**NADH:ubiquinone oxidoreductase NDUFV2/24 kDa subunit (5566654), Aedes aegypti**

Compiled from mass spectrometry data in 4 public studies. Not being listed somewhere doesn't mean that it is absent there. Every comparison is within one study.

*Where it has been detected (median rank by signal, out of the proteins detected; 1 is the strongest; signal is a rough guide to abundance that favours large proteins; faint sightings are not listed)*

midgut	rank 410 of 2900 (1 study)
larva	rank 440 of 860 (1 study)
testis (Aedes aegypti with Wolbachia pipientis)	rank 730 of 2400 (1 study)
embryo (Aedes aegypti with Wolbachia pipientis)	rank 590 of 1000 (1 study)
Aag-2 cells	rank 850 of 1400 (1 study)